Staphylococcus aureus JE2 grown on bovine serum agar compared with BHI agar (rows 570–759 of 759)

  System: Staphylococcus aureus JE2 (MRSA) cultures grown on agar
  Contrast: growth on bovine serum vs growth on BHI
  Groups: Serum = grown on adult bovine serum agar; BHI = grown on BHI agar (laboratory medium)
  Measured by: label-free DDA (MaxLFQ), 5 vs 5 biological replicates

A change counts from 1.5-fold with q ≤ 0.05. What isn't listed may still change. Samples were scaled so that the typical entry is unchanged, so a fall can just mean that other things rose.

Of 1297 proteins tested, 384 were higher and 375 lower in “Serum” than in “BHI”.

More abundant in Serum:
Uncharacterized protein (SAUSA300_2086): 1.9x, 5/5 agree; Isochorismatase family protein (SAUSA300_2580): 1.9x, 5/5 agree; Fumarate hydratase class II (fumC): 1.9x, 5/5 agree; Pectate lyase superfamily protein domain-containing protein (SAUSA300_1898): 1.9x, 5/5 agree; Metal-dependent hydrolase (SAUSA300_1850): 1.9x, 5/5 agree; Ribosome biogenesis GTPase A (SAUSA300_1136): 1.9x, 5/5 agree; Methylenetetrahydrofolate--tRNA-(uracil-5-)-methyltransferase TrmFO (trmFO): 1.9x, 5/5 agree; ABC transporter protein (SAUSA300_2557): 1.9x, 4/4 agree; Pyrimidine-nucleoside phosphorylase (pdp): 1.9x, 5/5 agree; Chromosomal replication initiator protein DnaA (dnaA): 1.9x, 5/5 agree; DEAD-box ATP-dependent RNA helicase CshA (cshA): 1.9x, 5/5 agree; Bacterial luciferase family protein (SAUSA300_1580): 1.9x, 5/5 agree; Putative glycosyltransferase TagX (tagX): 1.9x, 5/5 agree; Nucleoside triphosphate/diphosphate phosphatase (SAUSA300_1848): 1.9x, 5/5 agree; Protein translocase subunit SecA 1 (secA1): 1.9x, 5/5 agree; ATP-dependent protease subunit HslV (hslV): 1.9x, 5/5 agree; Uncharacterized protein (SAUSA300_2348): 1.9x, 5/5 agree; Aldehyde dehydrogenase (aldA2): 1.8x, 5/5 agree; Phage capsid protein (SAUSA300_0812): 1.8x, 5/5 agree.
Phosphatidylglycerol--prolipoprotein diacylglyceryl transferase (lgt): 1.8x, 5/5 agree; FeS assembly protein SufD (sufD): 1.8x, 5/5 agree; Dephospho-CoA kinase (coaE): 1.8x, 5/5 agree; Peptidase M20 domain-containing protein 2 (SAUSA300_2087): 1.8x, 5/5 agree; Class I SAM-dependent rRNA methyltransferase (SAUSA300_0981): 1.8x, 5/5 agree; Methicillin resistance protein FemB (femB): 1.8x, 5/5 agree; Probable cysteine desulfurase (sufS): 1.8x, 5/5 agree; Pur operon repressor (purR): 1.8x, 5/5 agree; D-alanine--D-alanine ligase (ddl): 1.8x, 5/5 agree; Branched-chain-amino-acid aminotransferase (ilvE): 1.8x, 5/5 agree; Ribitol-5-phosphate cytidylyltransferase 1 (tarI1): 1.8x, 5/5 agree; Transcriptional regulator (SAUSA300_0042): 1.8x, 5/5 agree; Iron-sulfur cluster assembly SufBD family protein SAUSA300_0822 (SAUSA300_0822): 1.8x, 5/5 agree; Membrane protein insertase YidC (yidC): 1.8x, 4/5 agree; PTS system glucose-specific EIICBA component (ptsG): 1.8x, 5/5 agree; Na(+)/H(+) antiporter subunit A1 (mnhA1): 1.8x, 5/5 agree; Catalase (katA): 1.8x, 5/5 agree; Global transcriptional regulator Spx (spxA): 1.8x, 5/5 agree; UvrABC system protein A (uvrA): 1.7x, 5/5 agree.
Lantibiotic epidermin immunity protein F (epiF): 1.7x, 5/5 agree; ATP-dependent protease ATPase subunit HslU (hslU): 1.7x, 5/5 agree; YwpF protein (SAUSA300_2053): 1.7x, 5/5 agree; ATP synthase subunit beta (atpD): 1.7x, 5/5 agree; UvrABC system protein B (uvrB): 1.7x, 5/5 agree; Thioesterase domain-containing protein (SAUSA300_0847): 1.7x, 5/5 agree; Holliday junction branch migration complex subunit RuvB (ruvB): 1.7x, 5/5 agree; Transferrin receptor (SAUSA300_0721): 1.7x, 5/5 agree; GTPase Obg (obg): 1.7x, 5/5 agree; FMN-dependent NADH:quinone oxidoreductase (azoR): 1.7x, 5/5 agree; Uncharacterized protein (SAUSA300_0592): 1.7x, 5/5 agree; Proline dipeptidase (SAUSA300_1491): 1.7x, 5/5 agree; GTPase Der (der): 1.7x, 5/5 agree; Shikimate kinase (aroK): 1.7x, 5/5 agree; 7-cyano-7-deazaguanine synthase (queC): 1.7x, 5/5 agree; Probable glycine dehydrogenase (decarboxylating) subunit 2 (gcvPB): 1.7x, 5/5 agree; FeS assembly ATPase SufC (sufC): 1.7x, 5/5 agree; Proline--tRNA ligase (proS): 1.7x, 5/5 agree; site-specific DNA-methyltransferase (adenine-specific) (hsdM): 1.7x, 5/5 agree.
DNA polymerase III subunit gamma/tau (dnaX): 1.7x, 5/5 agree; Protein kinase (pknB): 1.7x, 5/5 agree; Cytokinin riboside 5-monophosphate phosphoribohydrolase (SAUSA300_0666): 1.7x, 5/5 agree; DNA repair protein RecN (recN): 1.7x, 5/5 agree; Potassium uptake protein (trkA): 1.6x, 5/5 agree; Thymidylate synthase (thyA): 1.6x, 5/5 agree; Ribulose-phosphate 3-epimerase (rpe): 1.6x, 5/5 agree; tRNA N6-adenosine threonylcarbamoyltransferase (tsaD): 1.6x, 5/5 agree; Dihydrolipoyllysine-residue succinyltransferase component of 2-oxoglutarate dehydrogenase complex (odhB): 1.6x, 5/5 agree; PhoH-like protein (phoH): 1.6x, 5/5 agree; Ornithine aminotransferase (rocD): 1.6x, 5/5 agree; Uncharacterized protein (SAUSA300_1304): 1.6x, 5/5 agree; Putative transcriptional regulator (SAUSA300_2563): 1.6x, 5/5 agree; Cobalamin synthesis protein/P47K family protein (SAUSA300_0673): 1.6x, 5/5 agree; Thiamine pyrophosphokinase (SAUSA300_1116): 1.6x, 5/5 agree; Catabolite control protein A (ccpA): 1.6x, 5/5 agree; Global transcriptional regulator CodY (codY): 1.6x, 5/5 agree; Uncharacterized hydrolase SAUSA300_2163 (SAUSA300_2163): 1.6x, 5/5 agree; Protein RecA (recA): 1.6x, 5/5 agree.
TIGR00282 family metallophosphoesterase (SAUSA300_1181): 1.6x, 5/5 agree; Putative glutamyl aminopeptidase (SAUSA300_1261): 1.6x, 5/5 agree; DNA polymerase I (polA): 1.6x, 5/5 agree; Transcription-repair-coupling factor (mfd): 1.5x, 5/5 agree; Maebl (SAUSA300_1684): 1.5x, 5/5 agree; Sucrose-6-phosphate hydrolase (scrB): 1.5x, 5/5 agree; Uncharacterized protein (SAUSA300_1354): 1.5x, 5/5 agree; Universal stress protein family (SAUSA300_0067): 1.5x, 5/5 agree; Inosine-uridine preferring nucleoside hydrolase (SAUSA300_0237): 1.5x, 5/5 agree; Probable glycine dehydrogenase (decarboxylating) subunit 1 (gcvPA): 1.5x, 5/5 agree; Chaperonin GroEL (groEL): 1.5x, 5/5 agree; Isoprenyl transferase (uppS): 1.5x, 5/5 agree; DNA mismatch repair protein MutS (mutS): 1.5x, 5/5 agree; Coenzyme A biosynthesis bifunctional protein CoaBC (coaBC): 1.5x, 5/5 agree; tRNA pseudouridine synthase B (truB): 1.5x, 5/5 agree; UDP-N-acetylmuramoyl-tripeptide--D-alanyl-D-alanine ligase (murF): 1.5x, 5/5 agree; Pyridoxal phosphate homeostasis protein (SAUSA300_1082): 1.5x, 5/5 agree; GTP cyclohydrolase 1 type 2 homolog (SAUSA300_1519): 1.5x, 5/5 agree; Alkyl hydroperoxide reductase C (ahpC): 1.5x, 5/5 agree.
dITP/XTP pyrophosphatase (SAUSA300_1050): 1.5x, 5/5 agree; Uncharacterized protein (SAUSA300_1011): 1.5x, 5/5 agree; DNA gyrase subunit A (gyrA): 1.5x, 5/5 agree; Elongation factor 4 (lepA): 1.5x, 5/5 agree.

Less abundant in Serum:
Phage protein (SAUSA300_0938): 2x, 5/5 agree; Probable cell wall hydrolase LytN (lytN): 2x, 5/5 agree; ATP-dependent 6-phosphofructokinase (pfkA): 2x, 5/5 agree; Large ribosomal subunit protein uL13 (rplM): 2x, 5/5 agree; Cell shape-determining protein MreC (mreC): 2x, 5/5 agree; Large ribosomal subunit protein uL14 (rplN): 2x, 5/5 agree; Guanylate kinase (gmk): 2x, 5/5 agree; DUF47 domain-containing protein (SAUSA300_0649): 2x, 5/5 agree; Probable CtpA-like serine protease (ctpA): 2x, 5/5 agree; Transcriptional regulator (SAUSA300_0958): 2x, 5/5 agree; Large ribosomal subunit protein uL16 (rplP): 2x, 5/5 agree.
Ribonucleoside-diphosphate reductase (SAUSA300_0716): 2x, 5/5 agree; Uroporphyrinogen-III synthase (hemD): 2x, 3/3 agree; Acyl-CoA dehydrogenase (SAUSA300_2236): 2x, 5/5 agree; Dihydroorotate dehydrogenase (quinone) (pyrD): 2x, 5/5 agree; FAD/NAD(P)-binding Rossmann fold Superfamily (SAUSA300_0394): 2x, 5/5 agree; Putative transcriptional regulator (SAUSA300_2259): 1.9x, 5/5 agree; TPR domain protein (SAUSA300_1577): 1.9x, 4/5 agree; Uncharacterized protein (SAUSA300_2527): 1.9x, 5/5 agree; Molybdenum cofactor biosynthesis protein B (moaB): 1.9x, 5/5 agree; CTP synthase (pyrG): 1.9x, 5/5 agree; UDP-N-acetylenolpyruvoylglucosamine reductase (murB): 1.9x, 5/5 agree.
GTPase HflX (hflX): 1.9x, 4/5 agree; Probable quinol oxidase subunit 2 (qoxA): 1.9x, 5/5 agree; Bifunctional purine biosynthesis protein PurH (purH): 1.9x, 5/5 agree; Adenylate kinase (adk): 1.9x, 5/5 agree; FtsK/SpoIIIE family protein (SAUSA300_1687): 1.9x, 5/5 agree; DUF1033 family protein (SAUSA300_1296): 1.9x, 5/5 agree; 6-phospho-beta-galactosidase (lacG): 1.8x, 5/5 agree; Uncharacterized protein SAUSA300_1902 (SAUSA300_1902): 1.8x, 5/5 agree; Translation initiation factor IF-3 (infC): 1.8x, 5/5 agree; L-lactate dehydrogenase 2 (ldh2): 1.8x, 5/5 agree; Hypoxanthine phosphoribosyltransferase (hpt): 1.8x, 5/5 agree.
Zinc metalloprotease (SAUSA300_1155): 1.8x, 5/5 agree; DUF3139 domain-containing protein (SAUSA300_2330): 1.8x, 5/5 agree; MutT/nudix family protein (SAUSA300_0440): 1.8x, 5/5 agree; Carbamoyl phosphate synthase small chain (carA): 1.8x, 5/5 agree; TIGR01741 family protein (SAUSA300_0298): 1.8x, 2/2 agree; Lactose phosphotransferase system repressor (SAUSA300_0683): 1.8x, 3/3 agree; MutT/nudix family protein (SAUSA300_1624): 1.8x, 5/5 agree; Phosphate acyltransferase (plsX): 1.8x, 5/5 agree; PhnB-like domain-containing protein (SAUSA300_1100): 1.8x, 5/5 agree; Pyridoxal 5'-phosphate synthase subunit PdxS (pdxS): 1.7x, 5/5 agree; Small ribosomal subunit protein uS9 (rpsI): 1.7x, 5/5 agree.
YtxH domain-containing protein (SAUSA300_1698): 1.7x, 5/5 agree; Signal transduction protein TRAP (SAUSA300_2543): 1.7x, 3/3 agree; Anti-sigma factor antagonist (rsbV): 1.7x, 5/5 agree; NADH-dependent flavin oxidoreductase (SAUSA300_0859): 1.7x, 5/5 agree; Ferric uptake regulation protein (fur): 1.7x, 5/5 agree; Malonyl CoA-acyl carrier protein transacylase (fabD): 1.7x, 5/5 agree; tRNA-dihydrouridine synthase (SAUSA300_0089): 1.7x, 5/5 agree; DNA topoisomerase 4 subunit A (parC): 1.7x, 5/5 agree; Conserved hypothetical phage protein (A0A0H2XJK3): 1.7x, 5/5 agree; Tyrosine--tRNA ligase (tyrS): 1.7x, 5/5 agree; Large ribosomal subunit protein bL9 (rplI): 1.7x, 5/5 agree.
Large ribosomal subunit protein uL3 (rplC): 1.7x, 5/5 agree; pyridoxal kinase (thiD): 1.7x, 5/5 agree; Small ribosomal subunit protein uS11 (rpsK): 1.7x, 5/5 agree; Pyridoxal 5'-phosphate synthase subunit PdxT (pdxT): 1.7x, 5/5 agree; Nicotinate phosphoribosyltransferase (SAUSA300_1894): 1.7x, 5/5 agree; Quaternary amine transport ATP-binding protein (opuCa): 1.7x, 5/5 agree; Elongation factor P (efp): 1.7x, 5/5 agree; Thioredoxin domain-containing protein (SAUSA300_2474): 1.6x, 5/5 agree; Acetyl-coenzyme A carboxylase carboxyl transferase subunit beta (accD): 1.6x, 4/5 agree; Trigger factor (tig): 1.6x, 5/5 agree; Uncharacterized protein (SAUSA300_0274): 1.6x, 5/5 agree.
Large ribosomal subunit protein uL4 (rplD): 1.6x, 5/5 agree; Small ribosomal subunit protein bS16 (rpsP): 1.6x, 5/5 agree; Bifunctional autolysin (atl): 1.6x, 5/5 agree; DUF4889 domain-containing protein (SAUSA300_2328): 1.6x, 5/5 agree; UDP-N-acetylglucosamine 1-carboxyvinyltransferase (murA): 1.6x, 5/5 agree; Peptide chain release factor 3 (prfC): 1.6x, 5/5 agree; DUF86 domain-containing protein (SAUSA300_0832): 1.6x, 5/5 agree; DNA topoisomerase 1 (topA): 1.6x, 5/5 agree; Putative adenylate cyclase (SAUSA300_0905): 1.6x, 5/5 agree; Putative membrane protein (SAUSA300_0230): 1.6x, 5/5 agree; DNA-binding protein (SAUSA300_0383): 1.6x, 5/5 agree.
Probable cell wall amidase LytH (lytH): 1.6x, 5/5 agree; Enolase (eno): 1.6x, 5/5 agree; Uncharacterized protein (SAUSA300_0664): 1.6x, 5/5 agree; Mannosyl-glycoprotein endo-beta-N-acetylglucosamidase-like domain-containing protein (SAUSA300_1720): 1.6x, 5/5 agree; isochorismate synthase (SAUSA300_0945): 1.5x, 5/5 agree; Putative 5-methyltetrahydrofolate--homocysteine methyltransferase (SAUSA300_0358): 1.5x, 5/5 agree; 6-phospho-N-acetylmuramidase (mupG): 1.5x, 5/5 agree; GCN5-related N-acetyltransferase (SAUSA300_0956): 1.5x, 4/4 agree; Putative thioredoxin (SAUSA300_0789): 1.5x, 5/5 agree; Deoxyribose-phosphate aldolase (deoC): 1.5x, 5/5 agree; Ribosomal RNA small subunit methyltransferase H (rsmH): 1.5x, 5/5 agree.
8-oxo-dGTP diphosphatase (SAUSA300_2432): 1.5x, 5/5 agree; Signal recognition particle protein (ffh): 1.5x, 5/5 agree; Small ribosomal subunit protein uS4 (rpsD): 1.5x, 5/5 agree.